Title: KCNQ5 (Potassium voltage-gated channel subfamily KQT member 5) in Homo sapiens

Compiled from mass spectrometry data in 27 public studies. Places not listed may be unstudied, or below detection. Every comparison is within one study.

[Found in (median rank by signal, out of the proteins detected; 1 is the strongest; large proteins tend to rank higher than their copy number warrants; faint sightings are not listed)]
prefrontal cortex; #3400 of 8500 (1 study)
KCNR cells; #3900 of 8700 (1 study)
Mast97 cells; #4100 of 8700 (1 study)
MAST109 cells; #4700 of 8700 (1 study)
Ewing sarcoma cells; #4400 of 7300 (1 study)
OCI-Ly1 cells; #4700 of 7900 (1 study)
SEM cells; #5000 of 8100 (1 study)
NCI-H929 cells; #5100 of 8500 (1 study)
MDA-MB-231 cells; #4500 of 6400 (1 study)
JJN-3 cells; #5100 of 8400 (1 study)
valve interstitial cells; #4900 of 7600 (1 study)
articular chondrocytes; #4800 of 7200 (1 study)
1321N1 cells; #6100 of 11000 (1 study)

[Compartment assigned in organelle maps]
nuclear outer membrane-endoplasmic reticulum membrane network (UniProt gives cell membrane); HEK293 cells

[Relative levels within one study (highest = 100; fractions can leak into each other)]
pleura cancer cell lines 100, bone cancer cell lines 67, endometrium cancer cell lines 23
SEM cells cell surface 100, BEL-1 cells cell surface 66, SUP-B15 cells cell surface 63, TOM-1 cells cell surface 34, down to KOPN-8 cells cell surface 33
NALM-6 cells 100, 697 cells 98, COG-LL-319h cells 94, COG-LL-402h cells 90, down to COG-LL-394h cells 16
fractions of MDA-MB-231 cells: small extracellular vesicles 100, blebbisomes 56, motile vesicles 39, large extracellular vesicles 35

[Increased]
FACS-purified hCD45+ hCD33+ leukemic blasts from acute myeloid leukemia | second-passage xenograft vs primary sample | quantified only in Xenograft P2 (n=5)
primary B cells isolated from human peripheral blood and cultured | EBV infection (2 days) vs uninfected | 2.2× (n=3)
primary B cells isolated from human peripheral blood and cultured | EBV infection (4 days) vs uninfected | 2× (n=3)
primary B cells isolated from human peripheral blood and cultured | EBV infection (7 days) vs uninfected | 2.3× (n=3)
primary B cells isolated from human peripheral blood and cultured | EBV infection (14 days) vs uninfected | 2.3× (n=3)
primary B cells isolated from human peripheral blood and cultured | EBV infection (28 days) vs uninfected | 2.5× (n=3)
human HEK cells with inducible His-tagged SPG7 | doxycycline-induced SPG7 E409Q vs uninduced (DMSO) | 1.7× (n=5)
human iPSC-derived cardiomyocytes | day 60 vs day 5 of maturation, wild type | quantified only in WT day 60 flat (n=3)
human OCI-Ly8 diffuse large B cell lymphoma cells | DOT1L inhibitor plus EZH2 inhibitor vs DMSO | 1.6× (n=4)
small extracellular vesicles from human triple-negative breast cancer cells | chloroquine vs untreated | 1.4× (n=3)

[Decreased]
human SEM B-cell acute lymphoblastic leukemia cells carrying an auxin-inducible degron on CTCF | CTCF degradation by IAA (12 h) vs untreated | 1.4× (n=3)
human SEM B-cell acute lymphoblastic leukemia cells carrying an auxin-inducible degron on CTCF | CTCF degradation by IAA (24 h) vs untreated | 1.8× (n=3)
human SEM B-cell acute lymphoblastic leukemia cells carrying an auxin-inducible degron on CTCF | CTCF degradation by IAA (48 h) vs untreated | 2.4× (n=3)
human SH-SY5Y neuroblastoma cells | differentiation for 10 days vs undifferentiated, wild type | 2.4× (n=3)

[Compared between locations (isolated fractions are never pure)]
extracellular vesicles from human MDA-MB-231 breast cancer cells | MoVes vs small EVs | 2.4× lower (n=3)
Homo sapiens cell surface | RS4;11 B-ALL cells vs EBV B lymphoblastoid cells | quantified only in RS4;11 (n=3)

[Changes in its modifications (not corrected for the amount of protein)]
S441 phosphorylation (Q9NR82): human BL-2 Burkitt lymphoma cells | 30 min anti-IgM stimulation vs unstimulated, both with DMSO solvent | 2.2× higher (n=2)
S447 phosphorylation (Q9NR82): human BL-2 Burkitt lymphoma cells | 30 min anti-IgM stimulation vs unstimulated, both with DMSO solvent | 1.5× lower (n=2)
S457 phosphorylation (Q9NR82): human NCI-H358 lung cancer cells | MRTX1257 (24 h) vs DMSO | 1.3× lower (n=4)
S457 phosphorylation (Q9NR82): human NCI-H358 lung cancer cells | MRTX1257 (72 h) vs DMSO | 1.5× lower (n=4)
S466 phosphorylation (Q9NR82): human cardiac myocytes (HCM) in culture | 10% serum (10 min) vs untreated | 3.5× lower (n=4)
S466 phosphorylation (Q9NR82): human ML-1 cells | 10% serum (10 min) vs untreated | 2.2× lower (n=4)
S677 phosphorylation (Q9NR82): human BL-2 Burkitt lymphoma cells | 30 min anti-IgM stimulation vs unstimulated, both with DMSO solvent | 1.9× higher (n=2)
S78 phosphorylation (Q9NR82): human BL-2 Burkitt lymphoma cells | 30 min anti-IgM stimulation vs unstimulated, both with DMSO solvent | 1.4× higher (n=2)
S78 phosphorylation (Q9NR82): human NCI-H358 lung cancer cells | MRTX1257 (72 h) vs DMSO | 1.8× lower (n=4)
S807 phosphorylation (Q9NR82): human cardiac myocytes (HCM) in culture | 10% serum (10 min) vs untreated | 11× lower (n=4)
S807 phosphorylation (Q9NR82): human ML-1 cells | 10% serum (10 min) vs untreated | 5.2× lower (n=4)
S831 phosphorylation (Q9NR82): human cardiac myocytes (HCM) in culture | 10% serum (10 min) vs untreated | 1.6× higher (n=4)
S831 phosphorylation (Q9NR82): human ML-1 cells | 10% serum (10 min) vs untreated | 1.9× higher (n=4)
S902 phosphorylation (Q9NR82): human D425 medulloblastoma cells | Prostetin (250 nM, 1 h) vs DMSO, both stimulated with bFGF | 1.3× lower (n=3)
S902 phosphorylation (Q9NR82): human retinal pigment epithelial cells | okadaic acid vs untreated | 2× higher (n=3)
S911 phosphorylation (Q9NR82): human BL-2 Burkitt lymphoma cells | 30 min anti-IgM stimulation vs unstimulated, both with DMSO solvent | 3.4× higher (n=2)